## IRE1 Serine/threonine-protein kinase/endoribonuclease IRE1 in Saccharomyces cerevisiae

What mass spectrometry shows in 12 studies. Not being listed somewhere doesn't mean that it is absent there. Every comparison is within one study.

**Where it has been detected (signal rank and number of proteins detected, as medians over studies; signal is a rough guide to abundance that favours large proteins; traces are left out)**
cultured cells  no. 2200 of 3900 (9 studies, middle half 1900 to 2400)

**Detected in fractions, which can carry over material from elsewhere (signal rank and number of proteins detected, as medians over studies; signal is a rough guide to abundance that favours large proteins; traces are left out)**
cultured cells, ER membranes, Rtn1 immunoisolation  no. 310 of 1600 (1 study)
cultured cells, ER membranes, Elo3 immunoisolation  no. 510 of 2100 (1 study)
cultured cells, insoluble fraction  no. 960 of 3300 (1 study)

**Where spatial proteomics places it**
endoplasmic reticulum  yeast cells

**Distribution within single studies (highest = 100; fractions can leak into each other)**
fractions of cultured cells: ER membranes, Rtn1 immunoisolation 100, carbonate-washed membranes 20, crude membranes 9, whole 5
fractions of cultured cells: 6,000 g pellet 100, 3,000 g pellet 88, 1,000 g pellet 73, 78,000 g pellet 71, down to cytosol 27

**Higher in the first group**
whole cells of Saccharomyces cerevisiae strain BY4741 | oleate vs glucose as carbon source | 1.6× (n=4)

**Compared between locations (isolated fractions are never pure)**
Saccharomyces cerevisiae cells expressing Elo3 bait grown in SCD complete medium | Elo3-isolated ER membranes vs whole cell lysate | 15× higher (n=3)
Saccharomyces cerevisiae cells expressing Rtn1 bait grown in SCD complete medium | Rtn1-isolated ER membranes vs whole cell lysate | 13× higher (n=3)

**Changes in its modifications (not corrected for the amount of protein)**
S635 phosphorylation (P32361): Saccharomyces cerevisiae BY4741 cells | starvation vs exponential growth | 1.5× lower (n=2)
S840 phosphorylation (P32361): Saccharomyces cerevisiae wild-type cells grown in synthetic dextrose complete medium | nitrogen starvation vs exponential growth, wild type | 7.8× lower (n=6)
S841 phosphorylation (P32361): Saccharomyces cerevisiae wild-type cells grown in synthetic dextrose complete medium | nitrogen starvation vs exponential growth, wild type | 9.1× lower (n=6)
S850 phosphorylation (P32361): Saccharomyces cerevisiae wild-type cells grown in synthetic dextrose complete medium | nitrogen starvation vs exponential growth, wild type | 2.1× lower (n=6)